LOC_Os03g12560 – Expressed protein in Oryza sativa

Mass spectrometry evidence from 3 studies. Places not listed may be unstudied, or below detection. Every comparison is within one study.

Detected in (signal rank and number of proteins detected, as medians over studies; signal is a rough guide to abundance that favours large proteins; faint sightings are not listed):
* leaf (Oryza sativa with Magnaporthe oryzae) | no. 1300 of 2300 (1 study)
* leaf | no. 2400 of 6600 (2 studies, 580 to 4200)
* shoot | no. 2400 of 4300 (1 study)
* shoot (Oryza sativa with Rhizoctonia solani) | no. 2600 of 4300 (1 study)